## Eif4e3 Eukaryotic translation initiation factor 4E family member 3, Rattus norvegicus [ENSRNOP00000013719]

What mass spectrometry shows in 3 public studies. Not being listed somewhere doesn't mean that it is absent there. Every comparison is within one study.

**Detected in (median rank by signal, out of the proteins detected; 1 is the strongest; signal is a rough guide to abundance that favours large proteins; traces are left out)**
NR8383 cells; no. 2800 of 6000 (1 study)
left atrium; no. 3400 of 5600 (1 study)
right atrium; no. 3400 of 5700 (1 study)
heart; no. 3900 of 6700 (1 study)
right ventricle; no. 3500 of 5300 (1 study)
left ventricle; no. 3600 of 5400 (1 study)